## S1pr1 Sphingosine 1-phosphate receptor 1, Mus musculus

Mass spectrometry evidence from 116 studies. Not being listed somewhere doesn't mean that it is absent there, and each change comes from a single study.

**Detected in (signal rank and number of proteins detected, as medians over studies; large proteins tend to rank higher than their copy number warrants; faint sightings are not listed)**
  striatum [rank 1800 of 7800 (3 studies, 1500 to 3300)]
  hippocampal neurons [rank 1800 of 8000 (1 study)]
  cardiomyocytes [rank 2000 of 5500 (1 study)]
  brain endothelial cells [rank 2000 of 5500 (3 studies, 1400 to 2300)]
  cortex [rank 2000 of 5400 (2 studies, 1400 to 2600)]
  cerebellum [rank 2200 of 5700 (6 studies, 820 to 4000)]
  hypothalamus [rank 2400 of 6700 (4 studies, 1400 to 3700)]
  corpus callosum [rank 2200 of 5100 (2 studies, 2000 to 2300)]
  lung [rank 2700 of 6600 (9 studies, middle half 1800 to 3500)]
  cultured microglia [rank 2700 of 7000 (1 study)]
  liver sinusoidal endothelial cells [rank 2700 of 6500 (1 study)]
  brain [rank 2600 of 6000 (23 studies, middle half 2100 to 3200)]
  ovary [rank 3000 of 7900 (1 study)]
  gonadal white adipocytes [rank 3200 of 7600 (1 study)]
  hippocampus [rank 2600 of 5100 (20 studies, middle half 1800 to 3100)]
  nucleus accumbens [rank 2700 of 5400 (1 study)]
  astrocytes [rank 3200 of 6800 (2 studies, 3000 to 3300)]
  kidney [rank 4100 of 11000 (1 study)]
  thalamus [rank 4000 of 8800 (1 study)]
  cerebral cortex [rank 3300 of 5800 (8 studies, middle half 2600 to 3800)]
  prefrontal cortex [rank 3400 of 6200 (3 studies, 2800 to 3700)]
  brown adipose tissue [rank 3500 of 6100 (3 studies, 2800 to 5200)]
  spinal cord stem cell cultures [rank 4100 of 7700 (1 study)]
  CD4+ T cells [rank 3900 of 7100 (1 study)]
  lung tumor [rank 3600 of 5500 (1 study)]
  liver [rank 3700 of 5800 (5 studies, 3100 to 4700)]
  cortical neurons [rank 4100 of 6900 (1 study)]
  retina [rank 4500 of 7500 (2 studies, 4100 to 4900)]
  kidney glomerulus [rank 5100 of 8800 (1 study)]
  spleen [rank 5300 of 8200 (2 studies, 5000 to 5600)]
  subcutaneous adipose tissue [rank 5700 of 8700 (1 study)]
  visceral adipose tissue [rank 6000 of 8700 (1 study)]

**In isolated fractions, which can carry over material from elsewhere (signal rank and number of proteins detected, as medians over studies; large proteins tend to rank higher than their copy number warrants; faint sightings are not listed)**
  brain endothelial cells, extracellular vesicles [rank 370 of 4900 (1 study)]
  brain, extracellular vesicles [rank 520 of 3700 (1 study)]
  dermal microvascular endothelial cells, extracellular vesicles [rank 520 of 3300 (1 study)]
  small intestinal epithelial cells, membranes [rank 820 of 6400 (1 study)]
  cerebellum, synaptic membranes [rank 730 of 3000 (1 study)]
  striatum, synaptosomes [rank 1300 of 7800 (1 study)]
  hippocampus, synaptosomes [rank 1800 of 8100 (1 study)]
  cerebral cortex, synaptosomes [rank 1800 of 8100 (1 study)]
  brain microvessels, microvascular fragments [rank 2600 of 9100 (1 study)]

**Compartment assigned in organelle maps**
  plasma membrane [liver]

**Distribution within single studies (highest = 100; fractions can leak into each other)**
  brain 100, liver 27, kidney 16
  cultured microglia 100, microglia 3, BV-2 cells 1
  brain 100, kidney 45, liver 34
  brain 100, gonadal adipose tissue 13
  dorsal spinal cord 100, dorsal root ganglion 16

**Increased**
  Compound 27 Elovl1 inhibitor (5 days) vs vehicle — cytoplasmic fraction of bone marrow cells from INR leukemic mice co-cultured with bone marrow endothelial cells — 2.2x (n=3)
  Compound 27 Elovl1 inhibitor (7 days) vs vehicle — membrane fraction of bone marrow cells from INR leukemic mice co-cultured with bone marrow endothelial cells — 2.2x (n=3)
  4 weeks vs 1 week of age — brain of C57BL/6J mice — 4.4x (n=9)
  medium from Atg7 knockout adipocytes vs medium from wild type adipocytes, both on high-fat diet — medium conditioned for 24 h by gonadal white adipose tissue adipocytes from high-fat-diet-fed mice — 1.8x (n=4)
  day 21 vs day 7 of osteogenic differentiation — matrix vesicles isolated from extracellular matrix of MC3T3-E1 mouse osteoblast cultures — 1.3x (n=3)

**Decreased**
  activated vs naive — primary B cells from mouse lymph nodes — quantified only in Naive (n=3)
  anti-CD40 (40 h) vs naive — B cells purified from lymph nodes of adult C57BL/6 mice — quantified only in naive (n=3)
  anti-CD40 + IL-4 (40 h) vs naive — B cells purified from lymph nodes of adult C57BL/6 mice — quantified only in naive (n=3)
  anti-IgM (40 h) vs naive — B cells purified from lymph nodes of adult C57BL/6 mice — quantified only in naive (n=3)
  anti-IgM + anti-CD40 (40 h) vs naive — B cells purified from lymph nodes of adult C57BL/6 mice — quantified only in naive (n=3); this study has 2 more such comparisons
  CD3/CD28 activation for 48 h vs non-stimulated, empty vector — primary CD4+ T cells from mice transduced with an empty vector — 2.7x (n=4)
  Dot1l knockout vs wild type — mouse CD8 T cells activated and expanded in culture for 8 days — 2.1x (n=4)
  CD3/CD28 stimulation for 48 h vs not stimulated, Foxk1 knockout — CD8+ T cells from wild-type mice — quantified only in KO unstimulated (n=4)
  spared nerve injury vs sham, 14 days after surgery — L3-5 dorsal root ganglia of 4-week-old female mice — 1.9x (n=5)
  type 2 diabetes (DMSO vehicle) vs healthy control — hippocampus of adult mice — 1.5x (n=4)
  CMTR1 conditional knockout (Emx1-Cre) vs wild type — hippocampus of 10-week-old male mice — 1.3x (n=4)
  high-fat diet vs normal chow diet — liver of mice — 1.9x (n=8)
  bleomycin vs saline, in Vcan heterozygous mice — lung tissue of mice — 1.6x (n=3)

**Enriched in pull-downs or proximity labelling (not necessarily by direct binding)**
  PSD95 intrabody-TurboID vs control TurboID — biotinylated proteins captured from hippocampal CA1 pyramidal neurons of mice — 2.3x (n=4)

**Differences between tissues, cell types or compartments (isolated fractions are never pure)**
  brain capillary fraction vs whole brain lysate — Mus musculus — 1.5x higher (n=4)
  dorsal spinal cord vs dorsal root ganglia — Mus musculus — 6.4x higher (n=6)
  kidney vs brain — Mus musculus — 6.3x lower (n=2)
  kidney vs brain — Mus musculus — 2.2x lower (n=2)
  liver vs brain — Mus musculus — 3.7x lower (n=2)
  liver vs brain — Mus musculus — 2.9x lower (n=2)
  lung vs liver, ZT7 — Mus musculus nuclear extract — quantified only in Lung ZT7 (n=3)

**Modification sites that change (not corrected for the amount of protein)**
  S351 phosphorylation (O08530): pilocarpine-induced status epilepticus vs mock treatment, both 4 h after, diazepam given to both — hippocampus of adult male C57BL/6N mice — 1.4x lower (n=4)
  S355 phosphorylation (O08530): TrkC D240A;D242A knock-in vs wild type — cortex of 4-6 week-old mice — 1.8x lower (n=4)
  S358 phosphorylation (O08530): TrkC D240A;D242A knock-in vs wild type — cortex of 4-6 week-old mice — 1.4x lower (n=4)